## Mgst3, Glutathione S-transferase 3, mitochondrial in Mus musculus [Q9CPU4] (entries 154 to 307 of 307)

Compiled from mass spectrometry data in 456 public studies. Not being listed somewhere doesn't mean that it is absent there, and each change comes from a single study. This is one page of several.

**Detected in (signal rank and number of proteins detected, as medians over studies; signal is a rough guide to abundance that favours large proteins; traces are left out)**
- MIN6 cells — #3500 of 8300 (1 study)
- calvaria — #2700 of 4600 (1 study)
- cardiac outflow tract — #3200 of 6200 (1 study)
- nucleus pulposus — #2600 of 4300 (1 study)
- pancreatic islets — #3800 of 8400 (3 studies, 3200 to 4100)
- immortalized bone marrow-derived macrophages — #3200 of 5700 (2 studies, 2700 to 3700)
- NIH-3T3 cells — #3200 of 5800 (4 studies, 1400 to 4100)
- J774A.1 cells — #3300 of 5900 (1 study)
- LM3 cells — #3300 of 5800 (1 study)
- C2C12 cells — #3400 of 6100 (2 studies, 2800 to 4000)
- embryonic stem cells — #3100 of 4900 (3 studies, 2200 to 4800)
- cortical neurons (Mus musculus with West Nile virus) — #3100 of 4800 (1 study)
- prefrontal cortex — #3300 of 5100 (3 studies, 740 to 3700)
- pelvis — #3600 of 6100 (1 study)
- podocytes — #4000 of 7400 (1 study)
- forearm bone — #3800 of 6400 (1 study)
- CD8+ T cells — #4100 of 6800 (2 studies, 3400 to 4800)
- CD4+ T cells — #4500 of 7500 (2 studies, 3900 to 5000)
- kidney glomerulus — #4900 of 8800 (1 study)
- hepatocytes — #4400 of 7100 (2 studies, 3800 to 5000)
- femur — #4200 of 6200 (1 study)
- fibroblasts — #4700 of 7900 (1 study)

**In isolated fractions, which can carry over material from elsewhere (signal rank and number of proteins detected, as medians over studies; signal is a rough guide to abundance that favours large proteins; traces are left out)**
- striatum, synaptic membranes — #120 of 2400 (1 study)
- cortical neuron neurites, neurites — #230 of 4500 (1 study)
- heart, membranes — #180 of 2700 (1 study)
- cortical neuron soma, soma — #280 of 5800 (1 study)
- cerebral cortex, synaptosomes — #330 of 8100 (1 study)
- liver, membranes — #230 of 3500 (1 study)
- heart, mitochondria — #160 of 1300 (6 studies, 82 to 420)
- heart, integral membranes — #170 of 1100 (1 study)
- brain, mitochondria — #280 of 2400 (3 studies, 28 to 500)
- skeletal muscle, integral membranes — #210 of 1100 (1 study)
- synaptosomes — #350 of 3000 (1 study)
- gastrocnemius muscle, soluble fraction — #440 of 4300 (1 study)
- intestinal organoids, mitochondria — #400 of 2700 (1 study)
- brain, membranes — #480 of 3900 (3 studies, 320 to 730)
- kidney, extracted fraction — #370 of 2300 (1 study)
- intestine, integral membranes — #370 of 1900 (1 study)
- hippocampus, synaptosomes — #480 of 3000 (3 studies, 420 to 790)
- mesothelial cells, membranes — #670 of 6000 (1 study)
- brown adipocytes, mitochondria — #500 of 3200 (1 study)
- skeletal muscle, mitochondria — #290 of 1000 (1 study)
- kidney, mitochondria — #380 of 1600 (1 study)
- skeletal muscle, soluble fraction — #530 of 3100 (1 study)
- kidney tubular epithelial cells, mitochondria — #390 of 1400 (1 study)
- kidney, integral membranes — #440 of 1700 (1 study)
- frontal cortex, synaptosomes — #590 of 3000 (1 study)
- adipocytes, extracellular vesicles — #460 of 1800 (1 study)
- skeletal muscle, insoluble fraction — #480 of 1800 (1 study)
- brain, myelin — #470 of 1600 (1 study)
- urinary bladder, integral membranes — #530 of 1800 (1 study)
- brain, synaptoneurosomes — #840 of 4300 (1 study)
- striatum, synaptosomes — #1200 of 7800 (1 study)
- C2C12 cells, nucleus — #1100 of 5800 (1 study)
- cerebral cortex, cytosol — #1500 of 8200 (1 study)
- gonadal white adipocytes, culture medium — #1500 of 6900 (1 study)
- liver, cytoplasm — #1500 of 6600 (1 study)
- hippocampus, cytosol — #1800 of 7800 (1 study)
- brain microvessels, microvascular fragments — #2000 of 9100 (1 study)
- lung, nuclear extract — #2000 of 7400 (1 study)
- cerebral cortex, synaptoneurosomes — #2300 of 8600 (1 study)
- bone marrow, membranes — #2600 of 8900 (1 study)

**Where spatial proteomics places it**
- mitochondrion — liver, E14TG2a cells

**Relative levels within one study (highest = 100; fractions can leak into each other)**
- kidney 100, lung 15, spleen 1
- brain 100, kidney 79, liver 15
- large intestine 100, heart 71, gonadal adipose tissue 66, skeletal muscle 64, down to bone marrow 9
- dorsal spinal cord 100, dorsal root ganglion 32, sciatic nerve 11, paw skin 9
- fractions of neural stem cells: whole 100, nucleus 84, cytosol 45
- fractions of 4T1 cells: blebbisomes 100, 2800 g pellet 93, motile vesicles 86, large extracellular vesicles 25, down to small extracellular vesicles 1

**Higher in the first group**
- Myc knockout vs control, in splenic follicular B cells from mice, sorted and activated in culture with anti-IgM and IL-4 for 24 h: 1.5x (n=3)
- Compound 27 Elovl1 inhibitor (7 days) vs vehicle, in membrane fraction of bone marrow cells from INR leukemic mice co-cultured with bone marrow endothelial cells: 2.2x (n=3)
- LPS (24 h) vs untreated, wild type, in bone marrow-derived macrophages from mice: quantified only in WT LPS 24h (n=3)
- LPS (48 h) vs untreated, wild type, in bone marrow-derived macrophages from mice: quantified only in WT LPS 48h (n=3)
- 4 weeks vs 1 week of age, in brain of C57BL/6J mice: 1.7x (n=9)
- sorafenib vs DMSO, in C2C12 mouse myotubes: 1.8x (n=3)
- APP transgenic vs wild type, both vehicle-treated, in cortical membrane fraction of female B6C3F1/J mice, reconstituted in peptidiscs: 1.6x (n=3)
- Ctu1 knockout vs control, both with 50 nM rapamycin, in mouse EPP2 pancreatic cancer cells with doxycycline-induced Cas9: 2.1x (n=5)
- Elp3 knockout vs control, both with 50 nM rapamycin, in mouse EPP2 pancreatic cancer cells with doxycycline-induced Cas9: 2.3x (n=5)
- 50 nM rapamycin (40 h) vs DMSO in Ctu1 knockout cells, in mouse EPP2 pancreatic cancer cells with doxycycline-induced Cas9: 1.9x (n=5)
- 50 nM rapamycin (40 h) vs DMSO in Elp3 knockout cells, in mouse EPP2 pancreatic cancer cells with doxycycline-induced Cas9: 1.6x (n=5)
- Polrmt knockout vs control, in Percoll-purified mitochondria from hearts of mice: 2.1x (n=9)
- differentiated enterocyte-like state (Wnt inhibition with IWP-2) vs crypt-like state (Wnt stimulation with CHIR99021), in mini-gut organoids grown from mouse Lgr5+ intestinal stem cells in Matrigel: 2.4x (n=3)
- differentiated (Wnt inhibition, IWP-2) vs crypt-like (Wnt stimulation, CHIR99021), in mini-gut organoids grown in Matrigel from mouse Lgr5+ intestinal stem cells: 2.3x (n=3)
- 4 weeks vs 1 week of age, in kidney of C57BL/6J mice: 3.4x (n=10)
- NPLC0393 vs no NPLC0393, both with CCl4, in liver of male C57BL/6 mice: 1.7x (n=3)
- IMT vs vehicle, both on a chow diet, in liver tissue of adult male C57BL/6N mice on a chow diet: 1.9x (n=3)
- IMT vs vehicle, both on a high-fat diet, in liver tissue of adult male C57BL/6N mice on a high-fat diet: 1.8x (n=3)
- IMT vs vehicle, both on a chow diet, in ultrapure mitochondria isolated from liver of adult male C57BL/6N mice on a chow diet: 2.6x (n=3)
- IMT vs vehicle, both on a high-fat diet, in ultrapure mitochondria isolated from liver of adult male C57BL/6N mice on a high-fat diet: 1.9x (n=3)
- liver-specific Lonp1 knockout vs wild type, in liver of mice: 3.1x (n=3)
- APP NL-G-F knock-in vs wild type, 12 months old, in CD11b-positive microglia isolated from cerebrum of mice: 1.8x (n=3)
- postnatal day 5 vs day 2, in oocytes isolated from mouse ovaries: 2.5x (n=6)
- postnatal day 15 vs day 10, in oocytes isolated from mouse ovaries: 1.7x (n=6)
- beta-cell Vps41 knockout vs floxed control, in pancreatic islets of female mice: 1.9x (n=3)

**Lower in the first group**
- activated vs naive, in primary B cells from mouse lymph nodes: quantified only in Naive (n=3)
- LPS and IL-4 (24 h) vs naive, in CD19+ B cells sorted from lymph nodes of adult C57BL/6 mice: 3.2x (n=3)
- anti-CD40 (40 h) vs naive, in B cells purified from lymph nodes of adult C57BL/6 mice: 1.8x (n=3)
- anti-CD40 + IL-4 (40 h) vs naive, in B cells purified from lymph nodes of adult C57BL/6 mice: 7.8x (n=3)
- anti-IgM (40 h) vs naive, in B cells purified from lymph nodes of adult C57BL/6 mice: 8.3x (n=3)
- anti-IgM + anti-CD40 (40 h) vs naive, in B cells purified from lymph nodes of adult C57BL/6 mice: 11x (n=3); this study has 2 more such comparisons
- blastocyst vs full-grown oocyte, in blastocysts from C57BL/6J female x PWK/PhJ male mice, cultured in vitro from 8-cell embryos vs full-grown oocytes of C57BL/6J female mice: 1.8x (n=2)
- DSS colitis day 10 vs healthy, in decellularized extracellular matrix of colon from mice: 3.3x (n=5)
- Citrobacter rodentium infection (14 days) vs uninfected, in Dhps floxed mice, in isolated colonic epithelial cells of mice: 1.9x (n=4)
- wild-type C. rodentium-attached cells (6 dpi) vs uninfected, in EpCAM+ colonic epithelial cells sorted from distal colon of C57BL/6 mice: 2x (n=3)
- CRM12 C. rodentium-attached cells (6 dpi) vs uninfected, in EpCAM+ colonic epithelial cells sorted from distal colon of C57BL/6 mice: 2.3x (n=3)
- glutamate (240 min) vs untreated, in cultured primary cortical neurons from mouse embryos (DIV7): 1.6x (n=3)
- Beng50 vs untreated, wild-type cells, in cultured mouse cells with wild-type ZNG1: 1.7x (n=4)
- Usp30 knockout vs wild type, IL-2 maintained, in in vitro activated cytotoxic T lymphocytes from mouse, maintained in IL-2: 3.1x (n=4)
- Usp30 knockout vs wild type, both restimulated with anti-CD3 for 4.5 h plus cycloheximide, in in vitro activated cytotoxic T lymphocytes from mouse, maintained in IL-2: 3.4x (n=4)
- treated vs untreated, in distal colon of mice: 1.6x (n=8)
- muscle-specific Taz knockout vs wild type, both on high-fat control diet, in gastrocnemius muscle of adult male mice: 1.5x (n=5)
- 120 h vs 0 h, in mouse embryonic stem cell-derived gastruloids: 1.8x (n=3)
- medium from Atg7 knockout adipocytes vs medium from wild type adipocytes, both on high-fat diet, in medium conditioned for 24 h by gonadal white adipose tissue adipocytes from high-fat-diet-fed mice: 1.8x (n=4)
- heterozygous Chchd10 mutant knock-in vs wild type, in heart tissue of mice: 2.5x (n=4)
- Barth syndrome model vs wild type, both given solvent, in heart tissue of mice: 3x (n=3)
- Rbm20 P635L knock-in vs wild type, in NP-40 soluble fraction of left ventricles of 14-17 week old mice: 1.6x (n=6)
- Rbm20 R636Q knock-in vs wild type, in NP-40 soluble fraction of left ventricles of 14-17 week old mice: 1.6x (n=6)
- interleukin-4 (24 h) vs untreated, in Kdm5b knockout cells, in immortalized adult-derived mouse microglial (IMG) cells: 2.5x (n=3)
- LPS (24 h) vs untreated, in Kdm5b knockout cells, in immortalized adult-derived mouse microglial (IMG) cells: 2.4x (n=3)
- Kdm5b knockout pool vs wild type, both with 50 mM ethanol for 24 h, in immortalized adult-derived mouse microglial (IMG) cells: 1.7x (n=3)
- wild-type Citrobacter rodentium infection vs uninfected, in intestinal epithelial cells isolated from the colon of mice: 1.7x (n=2)
- unilateral ureteral obstruction vs sham operation, in kidney of adult mice: 2.1x (n=5)
- late 1-cell embryo vs MII oocyte, in mouse oocytes and preimplantation embryos: 1.6x (n=3)
- HPRT1 DsiRNA lipid nanoparticles vs no lipid nanoparticles, wild type, in liver of mice: 1.9x (n=3)
- cold (5 °C) vs thermoneutral (30 °C), 3 weeks, in liver of male C57BL/6J mice: 1.7x (n=8)
- treated vs untreated, in proximal colon of mice: 1.5x (n=8)
- Pkp2 conditional knockout vs control, in right ventricle of mice: 2.2x (n=5)
- imiquimod with vehicle gel vs vehicle gel only, in back skin of adult mice: 1.5x (n=6)
- 4 weeks vs 1 week of age, in spleen of C57BL/6J mice: 1.8x (n=10)
- 8 weeks vs 4 weeks of age, in spleen of C57BL/6J mice: 2.6x (n=10)
- glutamatergic neuron-specific Fbxo7 knockout vs wild type, in synaptic membrane fraction from striatum of mice: 3.5x (n=3)
- corneal abrasion (18 h) vs basal, in Pax6+/+ mice, in tears of adult female mice: 1.9x (n=5)
- Pax6+/- mutant vs Pax6+/+ control, basal tears, in tears of adult female mice: 1.8x (n=5)
- high-fat diet in low responders vs control diet, in visceral white adipose tissue of adult male C57BL/6 mice: 1.7x (n=6)

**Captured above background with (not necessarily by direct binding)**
- astrocyte TurboID endfoot pull-down vs tdTomato control pull-down, both PBS-injected, in streptavidin pull-downs of biotinylated proteins from isolated cortical blood vessels of adult mice with astrocyte-specific AAV expression: 2.5x (n=3)
- astrocyte TurboID endfoot pull-down vs tdTomato control pull-down, both LPS-injected, in streptavidin pull-downs of biotinylated proteins from isolated cortical blood vessels of adult mice with astrocyte-specific AAV expression: 4.6x (n=3)
- anti-RBM5 mouse antibody pull-down vs no-antibody control, R6/2 model, in brain tissue of wild-type and R6/2 Huntington's disease model mice, co-immunoprecipitation: quantified only in HD RBM5 mouse Ab (n=4)
- FLAG-MTFP1 pull-down vs wild type control pull-down, in anti-FLAG pull-downs from hearts of adult mice: 4.1x (n=4)
- PSD95-FLAG pull-down vs no-FLAG control, in anti-FLAG pull-downs from hippocampus of P150 mice: quantified only in P150 hippocampus WT (n=3)
- photocatalyst CAT-S labeling vs no-catalyst control, in streptavidin pull-downs of mitochondrial proximity-labeled proteins from dissociated kidney cells of healthy C57BL/6 mice: 2.9x (n=3)

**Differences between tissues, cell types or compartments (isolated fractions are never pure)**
- MoVes vs small EVs, in extracellular vesicles from mouse 4T1 breast cancer cells: 180x higher (n=3)
- MoVes vs large EVs, in extracellular vesicles from mouse 4T1 breast cancer cells: 3x higher (n=3)
- brain capillary fraction vs whole brain lysate, in Mus musculus: 2.1x lower (n=4)
- isolated brain endothelial cells vs full brain tissue, in Mus musculus: 2.2x lower (n=4)
- dorsal spinal cord vs dorsal root ganglia, in Mus musculus: 3.2x higher (n=6)
- heart vs skeletal muscle mitochondria, fed, in Mus musculus mitochondria: 1.6x lower (n=5)
- hippocampus vs cerebral cortex, in Mus musculus: 1.5x lower (n=16)
- kidney vs liver, ZT7, in Mus musculus nuclear extract: 3.7x higher (n=3)
- kidney vs liver, ZT10, in Mus musculus nuclear extract: 3.7x higher (n=3)
- liver vs brain, in Mus musculus: 6.9x lower (n=2)
- lung vs kidney, in Mus musculus: 7.7x lower (n=3)
- lung vs liver, ZT7, in Mus musculus nuclear extract: 3.8x higher (n=3)
- nucleus vs cytosol, in mouse neural stem cells: 1.8x higher (n=4)
- epithelial cell-enriched fraction vs whole jejunum tissue, in Mus musculus: 2.5x higher (n=9)